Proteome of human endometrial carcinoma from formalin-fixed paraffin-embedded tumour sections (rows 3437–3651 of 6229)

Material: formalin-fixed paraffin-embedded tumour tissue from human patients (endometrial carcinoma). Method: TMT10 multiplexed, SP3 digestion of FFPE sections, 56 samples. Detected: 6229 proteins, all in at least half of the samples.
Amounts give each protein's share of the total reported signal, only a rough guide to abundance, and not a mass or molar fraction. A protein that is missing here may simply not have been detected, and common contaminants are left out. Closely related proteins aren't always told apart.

symbol	description	abundance (ppm)
GPRC5C	G-protein coupled receptor family C group 5 member C	48
DDX20	Probable ATP-dependent RNA helicase DDX20	48
GNL3L	Guanine nucleotide-binding protein-like 3-like protein	48
DIS3L2	DIS3-like exonuclease 2	48
MAGED1	Melanoma-associated antigen D1	48
SAP30BP	SAP30-binding protein	48
PNISR	Arginine/serine-rich protein PNISR	48
PPAT	Amidophosphoribosyltransferase	48
FAM162A	Protein FAM162A	47
CHPF2	Chondroitin sulfate glucuronyltransferase	47
ARHGAP4	Rho GTPase-activating protein 4	47
MVK	Mevalonate kinase	47
PUDP	Pseudouridine-5'-phosphatase	47
HDHD2	Haloacid dehalogenase-like hydrolase domain-containing protein 2	47
TSTD1	Thiosulfate:glutathione sulfurtransferase	47
DMBT1	Scavenger receptor cysteine-rich domain-containing protein DMBT1	47
GTF3C5	General transcription factor 3C polypeptide 5	47
TTC9	Tetratricopeptide repeat protein 9A	47
MRPL44	Large ribosomal subunit protein mL44	47
MYL6B	Myosin light chain 6B	47
MED1	Mediator of RNA polymerase II transcription subunit 1	47
UFC1	Ubiquitin-fold modifier-conjugating enzyme 1	47
CDH11	Cadherin-11	47
PSMF1	Proteasome inhibitor PI31 subunit	47
WDR81	WD repeat-containing protein 81	47
PDCL3	Phosducin-like protein 3	47
IGHV1-18	Immunoglobulin heavy variable 1-18	47
DIABLO	Diablo IAP-binding mitochondrial protein	47
ITPKB	Inositol-trisphosphate 3-kinase B	47
FLAD1	FAD synthase	47
MRPS12	Small ribosomal subunit protein uS12m	47
EPM2AIP1	EPM2A-interacting protein 1	47
PCDH7	Protocadherin-7	47
ADPRS	ADP-ribosylhydrolase ARH3	47
SCAF8	SR-related and CTD-associated factor 8	47
VEZF1	Vascular endothelial zinc finger 1	47
PGGT1B	Geranylgeranyl transferase type-1 subunit beta	47
PIN1	Peptidyl-prolyl cis-trans isomerase NIMA-interacting 1	47
ALPL	Alkaline phosphatase, tissue-nonspecific isozyme	47
SMARCD2	SWI/SNF-related matrix-associated actin-dependent regulator of chromatin subfamily D member 2	47
LSG1	Large subunit GTPase 1 homolog	47
UBE2E1	Ubiquitin-conjugating enzyme E2 E1	47
CTNNBL1	Beta-catenin-like protein 1	47
COG6	Conserved oligomeric Golgi complex subunit 6	47
NUP160	Nuclear pore complex protein Nup160	47
DOCK2	Dedicator of cytokinesis protein 2	47
WDR12	Ribosome biogenesis protein WDR12	47
PIGK	GPI-anchor transamidase	47
PREX1	Phosphatidylinositol 3,4,5-trisphosphate-dependent Rac exchanger 1 protein	47
ZFYVE19	Abscission/NoCut checkpoint regulator	46
CHD2	Chromodomain-helicase-DNA-binding protein 2	46
TUBG1	Tubulin gamma-1 chain	46
IRF9	Interferon regulatory factor 9	46
NADSYN1	Glutamine-dependent NAD(+) synthetase	46
SLC34A2	Sodium-dependent phosphate transport protein 2B	46
LEO1	RNA polymerase-associated protein LEO1	46
RAD23A	UV excision repair protein RAD23 homolog A	46
MFN2	Mitofusin-2	46
BMP2K	BMP-2-inducible protein kinase	46
RCN3	Reticulocalbin-3	46
EIF3M	Eukaryotic translation initiation factor 3 subunit M	46
LSM6	U6 snRNA-associated Sm-like protein LSm6	46
CBX2	Chromobox protein homolog 2	46
MAN2A1	Alpha-mannosidase 2	46
CCDC91	Coiled-coil domain-containing protein 91	46
PRR14	Proline-rich protein 14	46
SIRT1	NAD-dependent protein deacetylase sirtuin-1	46
B4GALT1	Beta-1,4-galactosyltransferase 1	46
TMEM209	Transmembrane protein 209	46
PHF8	Histone lysine demethylase PHF8	46
IFT140	Intraflagellar transport protein 140 homolog	46
CST3	Cystatin-C	46
RBMS2	RNA-binding motif, single-stranded-interacting protein 2	46
IREB2	Iron-responsive element-binding protein 2	46
DPYSL4	Dihydropyrimidinase-related protein 4	46
UFM1	Ubiquitin-fold modifier 1	46
SSR3	Translocon-associated protein subunit gamma	46
TERF2IP	Telomeric repeat-binding factor 2-interacting protein 1	46
FXR2	RNA-binding protein FXR2	46
RNASEH2A	Ribonuclease H2 subunit A	46
SPCS3	Signal peptidase complex subunit 3	46
PPP4R2	Serine/threonine-protein phosphatase 4 regulatory subunit 2	46
FARP2	FERM, ARHGEF and pleckstrin domain-containing protein 2	46
RACGAP1	Rac GTPase-activating protein 1	46
CRELD1	Protein disulfide isomerase CRELD1	46
C1QC	Complement C1q subcomponent subunit C	46
LUC7L	Putative RNA-binding protein Luc7-like 1	45
CYBRD1	Plasma membrane ascorbate-dependent reductase CYBRD1	45
GADD45GIP1	Large ribosomal subunit protein mL64	45
MAP2K3	Dual specificity mitogen-activated protein kinase kinase 3	45
HOXA11	Homeobox protein Hox-A11	45
CISD2	CDGSH iron-sulfur domain-containing protein 2	45
CCNY	Cyclin-Y	45
LNPK	Endoplasmic reticulum junction formation protein lunapark	45
WDR3	WD repeat-containing protein 3	45
CD99	CD99 antigen	45
UTP20	Small subunit processome component 20 homolog	45
AKAP17A	A-kinase anchor protein 17A	45
NAP1L1	Nucleosome assembly protein 1-like 1	45
AMDHD2	N-acetylglucosamine-6-phosphate deacetylase	45
PUS1	Pseudouridylate synthase 1 homolog	45
SHOC2	Leucine-rich repeat protein SHOC-2	45
COPZ1	Coatomer subunit zeta-1	45
TASOR	Protein TASOR	45
XAB2	Pre-mRNA-splicing factor SYF1	45
NAGLU	Alpha-N-acetylglucosaminidase	45
MRPL50	Large ribosomal subunit protein mL50	45
CREBBP	CREB-binding protein	45
AIDA	Axin interactor, dorsalization-associated protein	45
NOL8	Nucleolar protein 8	45
ORC2	Origin recognition complex subunit 2	45
DUS3L	tRNA-dihydrouridine(47) synthase [NAD(P)(+)]-like	45
TAB1	TGF-beta-activated kinase 1 and MAP3K7-binding protein 1	45
MRPS23	Small ribosomal subunit protein mS23	45
ERF	ETS domain-containing transcription factor ERF	45
PCID2	PCI domain-containing protein 2	45
MORF4L1	Mortality factor 4-like protein 1	45
RBM15B	Putative RNA-binding protein 15B	45
DGUOK	Deoxyguanosine kinase, mitochondrial	45
GPALPP1	GPALPP motifs-containing protein 1	45
USP48	Ubiquitin carboxyl-terminal hydrolase 48	45
ACSS2	Acetyl-coenzyme A synthetase, cytoplasmic	44
MRPL14	Large ribosomal subunit protein uL14m	44
LYAR	Cell growth-regulating nucleolar protein	44
NGLY1	Peptide-N(4)-(N-acetyl-beta-glucosaminyl)asparagine amidase	44
PLCB4	1-phosphatidylinositol 4,5-bisphosphate phosphodiesterase beta-4	44
PIH1D1	PIH1 domain-containing protein 1	44
AFG2B	ATPase family gene 2 protein homolog B	44
ANKZF1	tRNA endonuclease ANKZF1	44
PLP2	Proteolipid protein 2	44
MCMBP	Mini-chromosome maintenance complex-binding protein	44
DCP1A	mRNA-decapping enzyme 1A	44
OSBPL2	Oxysterol-binding protein-related protein 2	44
EXOC3	Exocyst complex component 3	44
DIAPH2	Protein diaphanous homolog 2	44
C6orf132	Uncharacterized protein C6orf132	44
SMNDC1	Survival of motor neuron-related-splicing factor 30	44
CISD1	CDGSH iron-sulfur domain-containing protein 1	44
PCBD1	Pterin-4-alpha-carbinolamine dehydratase	44
BNIP1	Vesicle transport protein SEC20	44
TRIO	Triple functional domain protein	44
ITGAX	Integrin alpha-X	44
PELO	Protein pelota homolog	44
EMSY	BRCA2-interacting transcriptional repressor EMSY	44
METTL14	N(6)-adenosine-methyltransferase non-catalytic subunit METTL14	44
PLEKHF2	Pleckstrin homology domain-containing family F member 2	44
SAMD9	Sterile alpha motif domain-containing protein 9	44
MAP4K4	Mitogen-activated protein kinase kinase kinase kinase 4	44
NCOA6	Nuclear receptor coactivator 6	44
GGH	Gamma-glutamyl hydrolase	44
BIN2	Bridging integrator 2	44
NPNT	Nephronectin	44
PPIL2	RING-type E3 ubiquitin-protein ligase PPIL2	44
NCK2	Cytoplasmic protein NCK2	44
PSPH	Phosphoserine phosphatase	44
SH2D4A	SH2 domain-containing protein 4A	44
DNMT3A	DNA (cytosine-5)-methyltransferase 3A	44
DKK4	Dickkopf-related protein 4	44
EIF4ENIF1	Eukaryotic translation initiation factor 4E transporter	44
LRRC57	Leucine-rich repeat-containing protein 57	44
MRPS28	Small ribosomal subunit protein bS1m	44
HACD3	Very-long-chain (3R)-3-hydroxyacyl-CoA dehydratase 3	44
BUD31	Protein BUD31 homolog	44
ADPGK	ADP-dependent glucokinase	43
TM9SF2	Transmembrane 9 superfamily member 2	43
MORC2	ATPase MORC2	43
COQ9	Ubiquinone biosynthesis protein COQ9, mitochondrial	43
EXOSC2	Exosome complex component RRP4	43
UIMC1	BRCA1-A complex subunit RAP80	43
PAXBP1	PAX3- and PAX7-binding protein 1	43
CCDC90B	Coiled-coil domain-containing protein 90B, mitochondrial	43
CPN2	Carboxypeptidase N subunit 2	43
COA6	Cytochrome c oxidase assembly factor 6 homolog	43
PIP4K2A	Phosphatidylinositol 5-phosphate 4-kinase type-2 alpha	43
NACC1	Nucleus accumbens-associated protein 1	43
BYSL	Bystin	43
L2HGDH	L-2-hydroxyglutarate dehydrogenase, mitochondrial	43
PLEKHA1	Pleckstrin homology domain-containing family A member 1	43
POLB	DNA polymerase beta	43
ALDH1L1	Cytosolic 10-formyltetrahydrofolate dehydrogenase	43
SNX18	Sorting nexin-18	43
KRI1	Protein KRI1 homolog	43
ZFAND6	AN1-type zinc finger protein 6	43
POLR3B	DNA-directed RNA polymerase III subunit RPC2	43
EIF2D	Eukaryotic translation initiation factor 2D	43
PDCD10	Programmed cell death protein 10	43
WDR46	WD repeat-containing protein 46	43
ANKMY2	Ankyrin repeat and MYND domain-containing protein 2	43
CWC22	Pre-mRNA-splicing factor CWC22 homolog	43
LSM8	U6 snRNA-associated Sm-like protein LSm8	43
FRG1	Protein FRG1	43
GCC1	GRIP and coiled-coil domain-containing protein 1	43
ARL6IP5	PRA1 family protein 3	43
MRPL40	Large ribosomal subunit protein mL40	43
LSM3	U6 snRNA-associated Sm-like protein LSm3	43
SASH1	SAM and SH3 domain-containing protein 1	43
CFHR1	Complement factor H-related protein 1	43
RP2	Protein XRP2	43
GLIPR2	Golgi-associated plant pathogenesis-related protein 1	43
SPP1	Osteopontin	42
RAB9A	Ras-related protein Rab-9A	42
PITHD1	PITH domain-containing protein 1	42
COX6B1	Cytochrome c oxidase subunit 6B1	42
ABCD1	ATP-binding cassette sub-family D member 1	42
CPOX	Oxygen-dependent coproporphyrinogen-III oxidase, mitochondrial	42
PADI4	Protein-arginine deiminase type-4	42
WNK2	Serine/threonine-protein kinase WNK2	42
PROM1	Prominin-1	42
GM2A	Ganglioside GM2 activator	42
GOLPH3	Golgi phosphoprotein 3	42
ADAMTSL4	ADAMTS-like protein 4	42
MORC3	MORC family CW-type zinc finger protein 3	42
PECAM1	Platelet endothelial cell adhesion molecule	42
URI1	Unconventional prefoldin RPB5 interactor 1	42
RMC1	Regulator of MON1-CCZ1 complex	42